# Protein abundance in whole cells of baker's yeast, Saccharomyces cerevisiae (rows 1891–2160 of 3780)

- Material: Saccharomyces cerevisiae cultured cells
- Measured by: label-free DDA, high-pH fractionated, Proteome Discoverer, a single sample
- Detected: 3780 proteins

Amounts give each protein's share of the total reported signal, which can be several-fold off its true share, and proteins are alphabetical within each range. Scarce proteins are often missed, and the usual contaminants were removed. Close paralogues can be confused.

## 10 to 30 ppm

| gene | name |
| --- | --- |
| APL3 | AP-2 complex subunit alpha |
| CAF40 | Protein CAF40 |
| CFT1 | Protein CFT1 |
| CMS1 | Protein CMS1 |
| DUS1 | tRNA-dihydrouridine(16/17) synthase [NAD(P)(+)] |
| DYN2 | Dynein light chain 1, cytoplasmic |
| EMI2 | Putative glucokinase-2 |
| HOS3 | Histone deacetylase HOS3 |
| HRB1 | Serine/arginine (SR)-type shuttling mRNA binding protein HRB1 |
| MTR10 | mRNA transport regulator MTR10 |
| NUP1 | Nucleoporin NUP1 |
| PCS60 | Oxalate--CoA ligase |
| REG1 | Resistance to glucose repression protein 1 |
| SNU114 | Pre-mRNA-splicing factor SNU114 |
| TIM17 | Mitochondrial import inner membrane translocase subunit TIM17 |
| UBP15 | Ubiquitin carboxyl-terminal hydrolase 15 |
| UTP11 | U3 small nucleolar RNA-associated protein 11 |
| YIM1 | Protein YIM1 |

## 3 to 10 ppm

| symbol | protein |
| --- | --- |
| ADP1 | Probable ATP-dependent permease |
| AIM17 | Probable oxidoreductase AIM17 |
| AIM21 | Altered inheritance of mitochondria protein 21 |
| AIM24 | Altered inheritance of mitochondria protein 24, mitochondrial |
| AIM41 | Altered inheritance of mitochondria protein 41, mitochondrial |
| ALD2 | Aldehyde dehydrogenase [NAD(P)+] 1 |
| APD1 | Actin patches distal protein 1 |
| APM1 | AP-1 complex subunit mu-1-I |
| ARP5 | Actin-related protein 5 |
| ASG1 | Activator of stress genes 1 |
| ATM1 | Iron-sulfur clusters transporter ATM1, mitochondrial |
| AVL9 | Late secretory pathway protein AVL9 |
| BAR1 | Barrierpepsin |
| BCH2 | Protein BCH2 |
| BEM1 | Bud emergence protein 1 |
| BET4 | Geranylgeranyl transferase type-2 subunit alpha |
| BOI2 | BEM1-interacting protein 2 |
| BUD21 | U3 small nucleolar RNA-associated protein 16 |
| BUD23 | 18S rRNA (guanine(1575)-N(7))-methyltransferase |
| BUD6 | Bud site selection protein 6 |
| BZZ1 | Protein BZZ1 |
| CAR1 | Arginase |
| CBC2 | Nuclear cap-binding protein subunit 2 |
| CBP6 | Cytochrome B pre-mRNA-processing protein 6 |
| CCA1 | CCA tRNA nucleotidyltransferase, mitochondrial |
| CDC123 | Translation initiation factor eIF2 assembly protein |
| CDC36 | General negative regulator of transcription subunit 2 |
| CDC9 | DNA ligase 1 |
| CEM1 | 3-oxoacyl-[acyl-carrier-protein] synthase homolog |
| CHS1 | Chitin synthase 1 |
| CNB1 | Calcineurin subunit B |
| COG4 | Conserved oligomeric Golgi complex subunit 4 |
| COX14 | Cytochrome c oxidase assembly protein COX14 |
| CTF4 | DNA polymerase alpha-binding protein |
| CTR86 | Ataxin-10 homolog |
| CUE4 | CUE domain-containing protein CUE4 |
| CUZ1 | CDC48-associated ubiquitin-like/zinc finger protein 1 |
| CYC3 | Holocytochrome-c synthase |
| DBF20 | Serine/threonine-protein kinase DBF20 |
| DET1 | Broad-range acid phosphatase DET1 |
| DFM1 | DER1-like family member protein 1 |
| DHR2 | Probable ATP-dependent RNA helicase DHR2 |
| DIC1 | Mitochondrial dicarboxylate transporter |
| DOG2 | 2-deoxyglucose-6-phosphate phosphatase 2 |
| DOM34 | Protein DOM34 |
| DOT5 | Peroxiredoxin DOT5 |
| DPP1 | Diacylglycerol pyrophosphate phosphatase 1 |
| ECM14 | Inactive metallocarboxypeptidase ECM14 |
| ECM32 | Putative ATP-dependent RNA helicase ECM32 |
| EFR3 | Protein EFR3 |
| EHD3 | Small ribosomal subunit protein mS47 |
| ELP4 | Elongator complex protein 4 |
| ENT5 | Epsin-5 |
| ERG7 | Lanosterol synthase ERG7 |
| FAR8 | Factor arrest protein 8 |
| FMP10 | Uncharacterized mitochondrial membrane protein FMP10 |
| FMP41 | Oxaloacetate tautomerase FMP41, mitochondrial |
| FMP42 | Protein FMP42 |
| FTR1 | Plasma membrane iron permease |
| FUI1 | Uridine permease |
| GAA1 | GPI transamidase component GAA1 |
| GAP1 | General amino-acid permease GAP1 |
| GLO1 | Glyoxalase I |
| GON7 | EKC/KEOPS complex subunit GON7 |
| GOR1 | Glyoxylate reductase 1 |
| GPI16 | GPI transamidase component GPI16 |
| GPX2 | Glutathione peroxidase-like peroxiredoxin 2 |
| HAT2 | Histone acetyltransferase type B subunit 2 |
| HIF1 | HAT1-interacting factor 1 |
| HIP1 | Histidine permease |
| HPM1 | Histidine protein methyltransferase 1 |
| HSE1 | Class E vacuolar protein-sorting machinery protein HSE1 |
| HSF1 | Heat shock transcription factor |
| IML1 | Vacuolar membrane-associated protein IML1 |
| IOC3 | ISWI one complex protein 3 |
| ISC1 | Inositol phosphosphingolipids phospholipase C |
| ISN1 | IMP-specific 5'-nucleotidase 1 |
| ISW2 | ISWI chromatin-remodeling complex ATPase ISW2 |
| IXR1 | Intrastrand cross-link recognition protein |
| KEX1 | Pheromone-processing carboxypeptidase KEX1 |
| KOG1 | Target of rapamycin complex 1 subunit KOG1 |
| KRE5 | Killer toxin-resistance protein 5 |
| KSS1 | Mitogen-activated protein kinase KSS1 |
| KTR4 | Probable mannosyltransferase KTR4 |
| LAS1 | Protein LAS1 |
| LCB3 | Dihydrosphingosine 1-phosphate phosphatase LCB3 |
| LCP5 | U3 small nucleolar ribonucleoprotein protein LCP5 |
| LOA1 | Lysophosphatidic acid:oleoyl-CoA acyltransferase 1 |
| LOS1 | Exportin-T |
| LSM5 | LSM complex subunit LSM5 |
| LST8 | Target of rapamycin complex subunit LST8 |
| MDR1 | GTPase-activating protein GYP2 |
| MED4 | Mediator of RNA polymerase II transcription subunit 4 |
| MET8 | Siroheme biosynthesis protein MET8 |
| MIC19 | MICOS complex subunit MIC19 |
| MOG1 | Nuclear import protein MOG1 |
| MRPL10 | Large ribosomal subunit protein uL15m |
| MRPS12 | Small ribosomal subunit protein uS12m |
| MRPS16 | Small ribosomal subunit protein bS16m |
| MSC3 | Meiotic sister-chromatid recombination protein 3 |
| MSP1 | Outer mitochondrial transmembrane helix translocase |
| MZM1 | Mitochondrial zinc maintenance protein 1, mitochondrial |
| NAM2 | Leucine--tRNA ligase, mitochondrial |
| NAT2 | Putative N-terminal acetyltransferase 2 |
| NBR9 | Endonuclease NBR9 |
| NGL2 | RNA exonuclease NGL2 |
| NGR1 | Negative growth regulatory protein NGR1 |
| NOP53 | Ribosome biogenesis protein NOP53 |
| NOP8 | 60S ribosome subunit biogenesis protein NOP8 |
| NPL4 | Nuclear protein localization protein 4 |
| NRK1 | Nicotinamide riboside kinase |
| NRP1 | Putative RNA-binding protein involved in heterochromatin assembly |
| NSG1 | Protein NSG1 |
| NVJ2 | Nucleus-vacuole junction protein 2 |
| OM45 | Mitochondrial outer membrane protein OM45 |
| OMS1 | Methyltransferase OMS1, mitochondrial |
| ORM1 | Protein ORM1 |
| OSM1 | Fumarate reductase 2 |
| P08758ups | Annexin A5 (Chain 2-320) |
| PAN3 | PAN2-PAN3 deadenylation complex subunit PAN3 |
| PAP2 | Poly(A) RNA polymerase protein 2 |
| PEX14 | Peroxisomal membrane protein PEX14 |
| PEX25 | Peroxisomal membrane protein PEX25 |
| PEX30 | Peroxisomal membrane protein PEX30 |
| PHS1 | Very-long-chain (3R)-3-hydroxyacyl-CoA dehydratase PHS1 |
| PMT6 | Dolichyl-phosphate-mannose--protein mannosyltransferase 6 |
| POL12 | DNA polymerase alpha subunit B |
| POL3 | DNA polymerase delta catalytic subunit |
| POP1 | Ribonucleases P/MRP protein subunit POP1 |
| POP2 | Poly(A) ribonuclease POP2 |
| PPZ1 | Serine/threonine-protein phosphatase PP-Z1 |
| PRI1 | DNA primase small subunit |
| PRP19 | Pre-mRNA-processing factor 19 |
| PSD1 | Phosphatidylserine decarboxylase proenzyme 1, mitochondrial |
| PTC7 | Protein phosphatase 2C homolog 7, mitochondrial |
| PTK2 | Serine/threonine-protein kinase PTK2/STK2 |
| PTM1 | Membrane protein PTM1 |
| PXP2 | Peroxisomal protein 2 |
| RAD51 | DNA repair protein RAD51 |
| RBA50 | RNA polymerase II-associated protein RBA50 |
| RBD2 | Rhomboid-type serine protease 2 |
| RCF1 | Respiratory supercomplex factor 1, mitochondrial |
| RCF2 | Respiratory supercomplex factor 2, mitochondrial |
| RCN2 | Regulator of calcineurin 2 |
| REX4 | RNA exonuclease 4 |
| RFA2 | Replication factor A protein 2 |
| RGP1 | Guanine nucleotide exchange factor subunit RGP1 |
| RIM2 | Mitochondrial pyrimidine nucleotide transporter RIM2 |
| RML2 | Large ribosomal subunit protein uL2m |
| RPB3 | DNA-directed RNA polymerase II subunit RPB3 |
| RPC37 | DNA-directed RNA polymerase III subunit RPC5 |
| RPD3 | Histone deacetylase RPD3 |
| RPM2 | Ribonuclease P protein component, mitochondrial |
| RPP1 | Ribonuclease P/MRP protein subunit RPP1 |
| RQC1 | Ribosome quality control complex subunit 1 |
| RRP14 | Ribosomal RNA-processing protein 14 |
| RRP42 | Exosome complex component RRP42 |
| RRP8 | 25S rRNA (adenine(645)-N(1))-methyltransferase |
| RSA3 | Ribosome assembly protein 3 |
| RSC9 | Chromatin structure-remodeling complex subunit RSC9 |
| RSM25 | Small ribosomal subunit protein mS23 |
| RSM28 | Small ribosomal subunit protein mS46 |
| RTF1 | RNA polymerase-associated protein RTF1 |
| RUD3 | GRIP domain-containing protein RUD3 |
| SAP155 | SIT4-associating protein SAP155 |
| SAP185 | SIT4-associating protein SAP185 |
| SBH1 | Protein transport protein SBH1 |
| SCW10 | Probable family 17 glucosidase SCW10 |
| SDH7 | Succinate dehydrogenase assembly factor 3, mitochondrial |
| SEA4 | SEH-associated protein 4 |
| SEC9 | Protein transport protein SEC9 |
| SET2 | Histone-lysine N-methyltransferase, H3 lysine-36 specific |
| SET3 | SET domain-containing protein 3 |
| SFH1 | Chromatin structure-remodeling complex subunit SFH1 |
| SFT1 | Protein transport protein SFT1 |
| SGN1 | RNA-binding protein SGN1 |
| SGT1 | Protein SGT1 |
| SGV1 | Serine/threonine-protein kinase BUR1 |
| SIP2 | SNF1 protein kinase subunit beta-2 |
| SKG3 | Protein SKG3 |
| SMC1 | Structural maintenance of chromosomes protein 1 |
| SMD3 | Small nuclear ribonucleoprotein Sm D3 |
| SNX3 | Sorting nexin-3 |
| SPT8 | SAGA complex subunit SPT8 |
| SRC1 | Inner nuclear membrane protein SRC1 |
| SRP102 | Signal recognition particle receptor subunit beta |
| SST2 | Protein SST2 |
| STE12 | Protein STE12 |
| STT4 | Phosphatidylinositol 4-kinase STT4 |
| SUM1 | Suppressor of mar1-1 protein |
| SWH1 | Oxysterol-binding protein homolog 1 |
| TAF10 | SAGA complex/transcription factor TFIID complex subunit TAF10 |
| TAF4 | Transcription initiation factor TFIID subunit 4 |
| TAN1 | tRNA acetyltransferase TAN1 |
| TBF1 | Protein TBF1 |
| TFA2 | Transcription initiation factor IIE subunit beta |
| TIM54 | Mitochondrial import inner membrane translocase subunit TIM54 |
| TIM8 | Mitochondrial import inner membrane translocase subunit TIM8 |
| TMA64 | Translation machinery-associated protein 64 |
| TMN2 | Transmembrane 9 superfamily member 2 |
| TOA2 | Transcription initiation factor IIA subunit 2 |
| TOP1 | DNA topoisomerase 1 |
| TPK2 | cAMP-dependent protein kinase type 2 |
| TPK3 | cAMP-dependent protein kinase type 3 |
| TPO1 | Polyamine transporter 1 |
| TPO4 | Polyamine transporter 4 |
| TRM10 | tRNA (guanine(9)-N1)-methyltransferase |
| TRM11 | tRNA (guanine(10)-N(2))-methyltransferase |
| TRM2 | tRNA (uracil(54)-C(5))-methyltransferase |
| TRM732 | tRNA (32-2'-O)-methyltransferase regulator TRM732 |
| TRR2 | Thioredoxin reductase 2, mitochondrial |
| TSC10 | 3-ketodihydrosphingosine reductase TSC10 |
| TSR2 | Pre-rRNA-processing protein TSR2 |
| TVP38 | Golgi apparatus membrane protein TVP38 |
| UBP10 | Ubiquitin carboxyl-terminal hydrolase 10 |
| UBX5 | UBX domain-containing protein 5 |
| UGA1 | 4-aminobutyrate aminotransferase |
| UTH1 | Probable secreted beta-glucosidase UTH1 |
| VBA4 | Vacuolar basic amino acid transporter 4 |
| VHS3 | Phosphopantothenoylcysteine decarboxylase subunit VHS3 |
| VMS1 | tRNA endonuclease VMS1 |
| VPS17 | Vacuolar protein sorting-associated protein 17 |
| VPS5 | Vacuolar protein sorting-associated protein 5 |
| VTC5 | Vacuole transporter chaperone complex subunit 5 |
| VTH1 | VPS10 homolog 1 |
| XDJ1 | DnaJ protein homolog XDJ1 |
| YBL055C | Deoxyribonuclease Tat-D |
| YCK3 | Casein kinase I homolog 3 |
| YCT1 | High affinity cysteine transporter |
| YDL144C | Uncharacterized protein YDL144C |
| YDR476C | Uncharacterized protein YDR476C |
| YEH1 | Sterol esterase 1 |
| YGL039W | Putative uncharacterized oxidoreductase YGL039W |
| YGR017W | Uncharacterized protein YGR017W |
| YGR117C | Uncharacterized protein YGR117C |
| YHR127W | Uncharacterized protein YHR127W |
| YJL068C | S-formylglutathione hydrolase |
| YJL133C-A | Uncharacterized protein YJL133C-A |
| YKL100C | Probable intramembrane protease YKL100C |
| YLR413W | Cell membrane protein YLR413W |
| YLR460C | Uncharacterized protein YLR460C |
| YML082W | Putative cystathionine gamma-synthase YML082W |
| YMR074C | Uncharacterized protein YMR074C |
| YNL208W | Uncharacterized protein YNL208W |
| YNR034W-A | Uncharacterized protein YNR034W-A |
| YNR065C | Uncharacterized membrane glycoprotein YNR065C |
| YPL245W | Uncharacterized protein YPL245W |
| YPR127W | Putative pyridoxal reductase |
| YRA2 | RNA annealing protein YRA2 |
| YSH1 | Endoribonuclease YSH1 |
| YVH1 | Tyrosine-protein phosphatase YVH1 |
| ZNG1 | Zinc-regulated GTPase metalloprotein activator 1 |